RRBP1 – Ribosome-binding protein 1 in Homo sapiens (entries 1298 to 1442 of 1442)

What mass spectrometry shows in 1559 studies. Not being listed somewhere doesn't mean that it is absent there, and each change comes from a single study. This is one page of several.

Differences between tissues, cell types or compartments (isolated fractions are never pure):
* Homo sapiens; HUVECs vs iPSCs: 1.9x higher (n=3)
* Homo sapiens; hiPS cells vs HEK293 cells, both carrying inducible KRAB-dCas9: 6.4x higher (n=3)
* Homo sapiens iPSC-derived cortical neurons; neurites vs somata, wild-type ZNF804A: 1.6x lower (n=5)
* Homo sapiens; KURAMOCHI vs NIHOVCAR3 cells: 1.6x higher (n=6)
* Homo sapiens; liver sinusoidal endothelial cells vs hepatocytes: 4.8x lower (n=3)
* Homo sapiens; low-density vs normal-density neutrophils, both after surgery: 2.3x higher (n=4)
* Homo sapiens; MCF-7 vs HEK293 cells: 2.7x higher (n=3)
* Homo sapiens; monocytes vs CD8+ T cells: 5.2x higher (n=4)
* Homo sapiens; hSYN1::dTomato+ neurons vs SOX2::EGFP+ progenitors at day 60: 1.3x lower (n=3)
* Homo sapiens; hSYN1::dTomato+ neurons vs SOX2::EGFP+ progenitors at day 90: 1.5x lower (n=3)
* Homo sapiens; islets vs exocrine tissue, non-pregnant: 4.4x lower (n=6)
* Homo sapiens; PC3 vs 22RV1 cells, both vehicle controls in full medium: 2.6x higher (n=2)
* Homo sapiens; RKO cells vs iPSCs: 1.7x lower (n=3)
* Homo sapiens; SCC-25 cells vs HSC-6 cells: 2.5x higher (n=3)
* Homo sapiens; skull vs pelvis: 1.7x higher (n=15)
* Homo sapiens; tumor cell compartment vs stroma compartment, primary tumor: 4.4x higher (n=12)
* human SW480 colorectal cancer cells; small extracellular vesicles vs cell lysate: quantified only in SW480 lysate (n=3)
* Homo sapiens trophectoderm stem cells; extracellular vesicles vs whole cell lysate: 14x lower (n=6)

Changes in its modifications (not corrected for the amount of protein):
* K230 acetylation (Q9P2E9): human HAP1 cells; HDAC3 knockout with catalytically inactive HDAC3 vs wild type: 1.6x higher (n=3)
* K230 acetylation (Q9P2E9): human JJN3 multiple myeloma cells; KANSL2 knockout vs wild type: 1.5x higher (n=4)
* K240 acetylation (Q9P2E9): human HAP1 cells; HDAC3 knockout with catalytically inactive HDAC3 vs wild type: 1.9x higher (n=3)
* K240 acetylation (Q9P2E9): human JJN3 multiple myeloma cells; KANSL2 knockout vs wild type: 1.4x higher (n=4)
* K270 acetylation (Q9P2E9): human HAP1 cells; HDAC3 knockout with catalytically inactive HDAC3 vs wild type: 1.7x higher (n=3)
* K270 acetylation (Q9P2E9): human JJN3 multiple myeloma cells; KANSL2 knockout vs wild type: 1.6x higher (n=4)
* K270 acetylation (Q9P2E9): human NCI-H929 multiple myeloma cells; KANSL2 overexpression vs empty-vector control: 1.7x lower (n=4)
* K280 acetylation (Q9P2E9): human JJN3 multiple myeloma cells; KANSL2 knockout vs wild type: 1.5x higher (n=4)
* K310 acetylation (Q9P2E9): human HAP1 cells; HDAC3 knockout with catalytically inactive HDAC3 vs wild type: 1.6x higher (n=3)
* K310 acetylation (Q9P2E9): human JJN3 multiple myeloma cells; KANSL2 knockout vs wild type: 1.5x higher (n=4)
* K528 acetylation (Q9P2E9): human HAP1 cells; HDAC3 knockout with catalytically inactive HDAC3 vs wild type: 1.6x higher (n=3)
* K548 acetylation (Q9P2E9): human HAP1 cells; HDAC3 knockout with catalytically inactive HDAC3 vs wild type: 2.3x higher (n=3)
* K548 acetylation (Q9P2E9): human JJN3 multiple myeloma cells; KANSL2 knockout vs wild type: 1.3x higher (n=4)
* K598 acetylation (Q9P2E9): human HAP1 cells; MS-275 (3 µM, 24 h) vs untreated: 1.4x higher (n=3)
* K598 acetylation (Q9P2E9): human HAP1 cells; HDAC3 knockout with catalytically inactive HDAC3 vs wild type: 1.4x higher (n=3)
* K720 GlyGly(K) remnant of ubiquitin and ISG15 conjugation (Q9P2E9): lipid droplets isolated from oleic acid-treated, Mycobacterium tuberculosis-infected human THP-1 macrophages; ISG15 knockdown vs control: quantified only in Control (n=3)
* S1259 phosphorylation (Q9P2E9): human PANC-1 pancreatic carcinoma cells; vvDD-IL2 vaccinia virus infection vs mock: 4.4x higher (n=4)
* S1276 phosphorylation (Q9P2E9): human foreskin fibroblast HFF-1 cells; monkeypox virus infection (24 h) vs mock: 2x lower (n=5)
* S1276 phosphorylation (Q9P2E9): human OVCAR5 ovarian cancer cells; cisplatin for 24 h vs untreated, V5 control cells: 1.9x higher (n=4)
* S1276 phosphorylation (Q9P2E9): human OVCAR5 ovarian cancer cells; cisplatin for 24 h vs untreated, V5-CT45 cells: 2.4x higher (n=4)
* S1276 phosphorylation (Q9P2E9): human PANC-1 pancreatic carcinoma cells; vvDD-IL2 vaccinia virus infection vs mock: 1.7x higher (n=4)
* S1277 phosphorylation (Q9P2E9): human foreskin fibroblast HFF-1 cells; monkeypox virus infection (24 h) vs mock: 7.5x higher (n=5)
* S1277 phosphorylation (Q9P2E9): human iPSC-derived alveolar epithelial type 2 cells carrying doxycycline-inducible KRAS G12D; doxycycline-induced KRAS G12D vs vehicle: 1.3x higher (n=4)
* S1277 phosphorylation (Q9P2E9): human Jurkat T cells; activation for 6 h vs unstimulated: 1.7x higher (n=3)
* S1277 phosphorylation (Q9P2E9): human Jurkat T cells; activation for 18 h vs unstimulated: 2.2x higher (n=3)
* S1277 phosphorylation (Q9P2E9): human PANC-1 pancreatic carcinoma cells; vvDD-IL2 vaccinia virus infection vs mock: 2.2x higher (n=4)
* S1277 phosphorylation (Q9P2E9): human pluripotent stem cells differentiating into cerebral organoids; 4 days vs 0 min of differentiation: 1.3x lower (n=4)
* S1277 phosphorylation (Q9P2E9): human pluripotent stem cells differentiating into cerebral organoids; 8 days vs 0 min of differentiation: 1.3x lower (n=4)
* S1341 phosphorylation (Q9P2E9): human PANC-1 pancreatic carcinoma cells; vvDD-IL2 vaccinia virus infection vs mock: 2.5x higher (n=4)
* S1347 phosphorylation (Q9P2E9): human PANC-1 pancreatic carcinoma cells; vvDD-IL2 vaccinia virus infection vs mock: 1.7x higher (n=4)
* S135 phosphorylation (Q9P2E9): human retinal pigment epithelial cells; USP7 inhibitor (2 h) vs untreated: 2.1x lower (n=3)
* S135 phosphorylation (Q9P2E9): human retinal pigment epithelial cells; USP7 inhibitor (4 h) vs untreated: 2x lower (n=2)
* S135 phosphorylation (Q9P2E9): human retinal pigment epithelial cells; okadaic acid vs untreated: 1.6x lower (n=3)
* S1402 phosphorylation (Q9P2E9): human PANC-1 pancreatic carcinoma cells; vvDD-IL2 vaccinia virus infection vs mock: 5.6x higher (n=4)
* S1403 phosphorylation (Q9P2E9): human RPE-1 retinal pigment epithelial cells; DYRK1A(WT)-SFB overexpression vs parental: 1.9x higher (n=4)
* S1403 phosphorylation (Q9P2E9): human RPE-1 retinal pigment epithelial cells; kinase-dead DYRK1A(K188R)-SFB vs wild-type DYRK1A-SFB overexpression: 2.7x lower (n=4)
* S1409 phosphorylation (Q9P2E9): human PANC-1 pancreatic carcinoma cells; vvDD-IL2 vaccinia virus infection vs mock: 2.8x higher (n=4)
* S1409 phosphorylation (Q9P2E9): human RPE-1 retinal pigment epithelial cells; kinase-dead DYRK1A(K188R)-SFB vs wild-type DYRK1A-SFB overexpression: 6.5x lower (n=4)
* S154 phosphorylation (Q9P2E9): human PANC-1 pancreatic carcinoma cells; vvDD-IL2 vaccinia virus infection vs mock: 3.9x higher (n=4)
* S155 phosphorylation (Q9P2E9): human PANC-1 pancreatic carcinoma cells; vvDD-IL2 vaccinia virus infection vs mock: 2.7x higher (n=4)
* S155 phosphorylation (Q9P2E9): human RPE-1 retinal pigment epithelial cells; DYRK1A(WT)-SFB overexpression vs parental: 1.7x higher (n=4)
* S155 phosphorylation (Q9P2E9): human RPE-1 retinal pigment epithelial cells; kinase-dead DYRK1A(K188R)-SFB vs wild-type DYRK1A-SFB overexpression: 2x lower (n=4)
* S159 phosphorylation (Q9P2E9): human cardiac myocytes (HCM) in culture; 10% serum (10 min) vs untreated: 1.6x lower (n=4)
* S159 phosphorylation (Q9P2E9): human PANC-1 pancreatic carcinoma cells; vvDD-IL2 vaccinia virus infection vs mock: 1.4x higher (n=4)
* S165 phosphorylation (Q9P2E9): human PANC-1 pancreatic carcinoma cells; vvDD-IL2 vaccinia virus infection vs mock: 2.2x higher (n=4)
* S209 phosphorylation (Q9P2E9): human PANC-1 pancreatic carcinoma cells; vvDD-IL2 vaccinia virus infection vs mock: 7.2x higher (n=4)
* S533 phosphorylation (Q9P2E9): human retinal pigment epithelial cells; okadaic acid vs untreated: 1.6x lower (n=3)
* S533 phosphorylation (Q9P2E9): human pluripotent stem cells differentiating into cerebral organoids; 4 days vs 0 min of differentiation: 1.6x lower (n=4)
* S533 phosphorylation (Q9P2E9): human pluripotent stem cells differentiating into cerebral organoids; 8 days vs 0 min of differentiation: 2.3x lower (n=4)
* S552 phosphorylation (Q9P2E9): human PANC-1 pancreatic carcinoma cells; vvDD-IL2 vaccinia virus infection vs mock: 4.1x higher (n=4)
* S573 phosphorylation (Q9P2E9): human iPSC-derived alveolar epithelial type 2 cells carrying doxycycline-inducible KRAS G12D; doxycycline-induced KRAS G12D vs vehicle: 1.4x higher (n=4)
* S573 phosphorylation (Q9P2E9): human OVCAR5 ovarian cancer cells; cisplatin for 24 h vs untreated, V5 control cells: 7.5x higher (n=4)
* S573 phosphorylation (Q9P2E9): human retinal pigment epithelial cells; okadaic acid vs untreated: 1.6x lower (n=3)
* S573 phosphorylation (Q9P2E9): human pluripotent stem cells differentiating into cerebral organoids; 4 days vs 0 min of differentiation: 1.7x lower (n=4)
* S573 phosphorylation (Q9P2E9): human pluripotent stem cells differentiating into cerebral organoids; 8 days vs 0 min of differentiation: 2.4x lower (n=4)
* S575 phosphorylation (Q9P2E9): human pluripotent stem cells differentiating into cerebral organoids; 8 days vs 0 min of differentiation: 2x lower (n=4)
* S583 phosphorylation (Q9P2E9): human retinal pigment epithelial cells; USP7 inhibitor (2 h) vs untreated: 1.3x lower (n=3)
* S583 phosphorylation (Q9P2E9): human retinal pigment epithelial cells; USP7 inhibitor (4 h) vs untreated: 1.3x lower (n=2)
* S583 phosphorylation (Q9P2E9): human retinal pigment epithelial cells; okadaic acid vs untreated: 1.6x lower (n=3)
* S583 phosphorylation (Q9P2E9): human pluripotent stem cells differentiating into cerebral organoids; 4 days vs 0 min of differentiation: 1.7x lower (n=4)
* S583 phosphorylation (Q9P2E9): human pluripotent stem cells differentiating into cerebral organoids; 8 days vs 0 min of differentiation: 2.5x lower (n=4)
* S602 phosphorylation (Q9P2E9): human PANC-1 pancreatic carcinoma cells; vvDD-IL2 vaccinia virus infection vs mock: 5x higher (n=4)
* S604 phosphorylation (Q9P2E9): human PANC-1 pancreatic carcinoma cells; vvDD-IL2 vaccinia virus infection vs mock: 2.3x higher (n=4)
* S604 phosphorylation (Q9P2E9): human retinal pigment epithelial cells; okadaic acid vs untreated: 2.4x higher (n=3)
* S604 phosphorylation (Q9P2E9): human RPE-1 retinal pigment epithelial cells; DYRK1A(WT)-SFB overexpression vs parental: 1.8x higher (n=4)
* S604 phosphorylation (Q9P2E9): human RPE-1 retinal pigment epithelial cells; kinase-dead DYRK1A(K188R)-SFB vs wild-type DYRK1A-SFB overexpression: 2.2x lower (n=4)
* S604 phosphorylation (Q9P2E9): human pluripotent stem cells differentiating into cerebral organoids; 8 days vs 0 min of differentiation: 1.4x lower (n=4)
* S615 phosphorylation (Q9P2E9): human 5637 bladder cancer cells; hypoxia and glucose deprivation vs normoxia and glucose-replete: 3x lower (n=3)
* S615 phosphorylation (Q9P2E9): human A549-ACE2 cells; SARS-CoV-2 infection (24 h) vs mock: 1.5x lower (n=3)
* S615 phosphorylation (Q9P2E9): human BL-2 Burkitt lymphoma cells; 30 min anti-IgM stimulation vs unstimulated, both with DMSO solvent: 1.3x lower (n=2)
* S615 phosphorylation (Q9P2E9): human foreskin fibroblast HFF-1 cells; monkeypox virus infection (24 h) vs mock: 2x higher (n=5)
* S615 phosphorylation (Q9P2E9): human pancreatic ductal adenocarcinoma cells; copanlisib (24 h) vs vehicle control (24 h): 3.4x lower (n=3)
* S615 phosphorylation (Q9P2E9): human pancreatic ductal adenocarcinoma cells; copanlisib plus subasumstat (24 h) vs vehicle control (24 h): 3x lower (n=3)
* S615 phosphorylation (Q9P2E9): human retinal pigment epithelial cells; okadaic acid vs untreated: 1.4x lower (n=3)
* S615 phosphorylation (Q9P2E9): human RPE1 epithelial cells; DYRK1B-SFB overexpression (doxycycline, 36 h) vs DYRK1B control line: 2.5x lower (n=2)
* S615 phosphorylation (Q9P2E9): human pluripotent stem cells differentiating into cerebral organoids; 4 days vs 0 min of differentiation: 2.1x lower (n=4)
* S615 phosphorylation (Q9P2E9): human pluripotent stem cells differentiating into cerebral organoids; 8 days vs 0 min of differentiation: 2.4x lower (n=4)
* S959 phosphorylation (Q9P2E9): washed blood platelets from healthy adult volunteers; CRP-XL (10 µg/ml, 5 min) vs resting: 1.4x lower (n=5)
* S959 phosphorylation (Q9P2E9): human RPE-1 retinal pigment epithelial cells; DYRK1A(WT)-SFB overexpression vs parental: 1.9x higher (n=4)
* S959 phosphorylation (Q9P2E9): human RPE-1 retinal pigment epithelial cells; kinase-dead DYRK1A(K188R)-SFB vs wild-type DYRK1A-SFB overexpression: 1.9x lower (n=4)
* S978 phosphorylation (Q9P2E9): human foreskin fibroblast HFF-1 cells; monkeypox virus infection (24 h) vs mock: quantified only in MPXV 24 h (n=5)
* S978 phosphorylation (Q9P2E9): human PANC-1 pancreatic carcinoma cells; vvDD-IL2 vaccinia virus infection vs mock: 4.9x higher (n=4)
* S978 phosphorylation (Q9P2E9): human pancreatic ductal adenocarcinoma cells; copanlisib (24 h) vs vehicle control (24 h): 2.2x lower (n=3)
* S978 phosphorylation (Q9P2E9): human pancreatic ductal adenocarcinoma cells; copanlisib plus subasumstat (24 h) vs vehicle control (24 h): 2.1x lower (n=3)
* T1046 phosphorylation (Q9P2E9): human retinal pigment epithelial cells; USP7 inhibitor (2 h) vs untreated: 2.9x lower (n=3)
* T1046 phosphorylation (Q9P2E9): human retinal pigment epithelial cells; USP7 inhibitor (4 h) vs untreated: 2.4x lower (n=2)
* T1046 phosphorylation (Q9P2E9): human retinal pigment epithelial cells; okadaic acid vs untreated: 6.5x lower (n=3)
* T191 phosphorylation (Q9P2E9): human retinal pigment epithelial cells; okadaic acid vs untreated: 3.6x higher (n=3)
* T196 phosphorylation (Q9P2E9): human PANC-1 pancreatic carcinoma cells; vvDD-IL2 vaccinia virus infection vs mock: 3x higher (n=4)
* T196 phosphorylation (Q9P2E9): human retinal pigment epithelial cells; okadaic acid vs untreated: 2.5x higher (n=3)
* T197 phosphorylation (Q9P2E9): human PANC-1 pancreatic carcinoma cells; vvDD-IL2 vaccinia virus infection vs mock: 3.1x higher (n=4)
* T225 phosphorylation (Q9P2E9): human BL-2 Burkitt lymphoma cells; 30 min anti-IgM stimulation vs unstimulated, both with DMSO solvent: 2.7x lower (n=2)
* T225 phosphorylation (Q9P2E9): human MIA PaCa-2 pancreatic cancer cells; MRTX1257 (24 h) vs DMSO: 1.5x lower (n=4)
* T225 phosphorylation (Q9P2E9): human OVCAR5 ovarian cancer cells; cisplatin for 24 h vs untreated, V5-CT45 cells: quantified only in CT45 cisplatin 24h (n=4)
* T225 phosphorylation (Q9P2E9): human PANC-1 pancreatic carcinoma cells; vvDD-IL2 vaccinia virus infection vs mock: 1.7x lower (n=4)
* T225 phosphorylation (Q9P2E9): human pluripotent stem cells differentiating into cerebral organoids; 1 day vs 0 min of differentiation: 1.4x lower (n=4)
* T225 phosphorylation (Q9P2E9): human pluripotent stem cells differentiating into cerebral organoids; 4 days vs 0 min of differentiation: 2.4x lower (n=4)
* T225 phosphorylation (Q9P2E9): human pluripotent stem cells differentiating into cerebral organoids; 8 days vs 0 min of differentiation: 2.9x lower (n=4)
* T235 phosphorylation (Q9P2E9): human BL-2 Burkitt lymphoma cells; 30 min anti-IgM stimulation vs unstimulated, both with DMSO solvent: 2.4x lower (n=2)
* T235 phosphorylation (Q9P2E9): human PANC-1 pancreatic carcinoma cells; vvDD-IL2 vaccinia virus infection vs mock: 1.8x lower (n=4)
* T235 phosphorylation (Q9P2E9): human pluripotent stem cells differentiating into cerebral organoids; 1 day vs 0 min of differentiation: 1.4x lower (n=4)
* T235 phosphorylation (Q9P2E9): human pluripotent stem cells differentiating into cerebral organoids; 4 days vs 0 min of differentiation: 2.6x lower (n=4)
* T235 phosphorylation (Q9P2E9): human pluripotent stem cells differentiating into cerebral organoids; 8 days vs 0 min of differentiation: 2.9x lower (n=4)
* T274 phosphorylation (Q9P2E9): human BL-2 Burkitt lymphoma cells; 30 min anti-IgM stimulation vs unstimulated, both with DMSO solvent: 1.3x lower (n=2)
* T274 phosphorylation (Q9P2E9): human PANC-1 pancreatic carcinoma cells; vvDD-IL2 vaccinia virus infection vs mock: 1.5x lower (n=4)
* T274 phosphorylation (Q9P2E9): human pancreatic ductal adenocarcinoma cells; copanlisib (24 h) vs vehicle control (24 h): 1.8x lower (n=3)
* T274 phosphorylation (Q9P2E9): human RPE1 epithelial cells; DYRK1B-SFB overexpression (doxycycline, 36 h) vs DYRK1B control line: 2.2x lower (n=2)
* T275 phosphorylation (Q9P2E9): human OVCAR5 ovarian cancer cells; cisplatin for 24 h vs untreated, V5-CT45 cells: 3.4x lower (n=4)
* T275 phosphorylation (Q9P2E9): human PANC-1 pancreatic carcinoma cells; vvDD-IL2 vaccinia virus infection vs mock: 1.6x lower (n=4)
* T275 phosphorylation (Q9P2E9): human pancreatic ductal adenocarcinoma cells; copanlisib (24 h) vs vehicle control (24 h): 2.4x lower (n=3)
* T275 phosphorylation (Q9P2E9): human pancreatic ductal adenocarcinoma cells; copanlisib plus subasumstat (24 h) vs vehicle control (24 h): 1.9x lower (n=3)
* T275 phosphorylation (Q9P2E9): human retinal pigment epithelial cells; USP7 inhibitor (2 h) vs untreated: 1.7x lower (n=3)
* T275 phosphorylation (Q9P2E9): human retinal pigment epithelial cells; USP7 inhibitor (4 h) vs untreated: 2x lower (n=2)
* T275 phosphorylation (Q9P2E9): human retinal pigment epithelial cells; okadaic acid vs untreated: 1.5x lower (n=3)
* T275 phosphorylation (Q9P2E9): human RPE1 epithelial cells; DYRK1B-SFB overexpression (doxycycline, 36 h) vs DYRK1B control line: 2.5x lower (n=2)
* T275 phosphorylation (Q9P2E9): human RPE-1 retinal pigment epithelial cells; DYRK1A(WT)-SFB overexpression vs parental: 1.4x lower (n=4)
* T275 phosphorylation (Q9P2E9): human RPE-1 retinal pigment epithelial cells; kinase-dead DYRK1A(K188R)-SFB vs wild-type DYRK1A-SFB overexpression: 1.4x higher (n=4)
* T275 phosphorylation (Q9P2E9): human skin-derived mast cells cultured from skin; SCF (8 min) vs untreated: 1.7x lower (n=3)
* T275 phosphorylation (Q9P2E9): human skin-derived mast cells cultured from skin; SCF (30 min) vs untreated: 2x lower (n=3)
* T275 phosphorylation (Q9P2E9): human skin-derived mast cells cultured from foreskin tissue; SCF (8 min) vs untreated: 1.7x lower (n=3)
* T275 phosphorylation (Q9P2E9): human skin-derived mast cells cultured from foreskin tissue; SCF (30 min) vs untreated: 2x lower (n=3)
* T275 phosphorylation (Q9P2E9): human pluripotent stem cells differentiating into cerebral organoids; 4 days vs 0 min of differentiation: 1.9x lower (n=4)
* T275 phosphorylation (Q9P2E9): human pluripotent stem cells differentiating into cerebral organoids; 8 days vs 0 min of differentiation: 2.2x lower (n=4)
* T275 phosphorylation (Q9P2E9): human SW837 colorectal cancer cells; MRTX1257 (72 h) vs DMSO: 1.5x lower (n=4)
* T564 phosphorylation (Q9P2E9): human PANC-1 pancreatic carcinoma cells; vvDD-IL2 vaccinia virus infection vs mock: 2.3x higher (n=4)
* T684 phosphorylation (Q9P2E9): human HaCaT cells; 10% serum (10 min) vs untreated: 5.8x higher (n=4)
* T684 phosphorylation (Q9P2E9): human retinal pigment epithelial cells; okadaic acid vs untreated: 2.6x higher (n=3)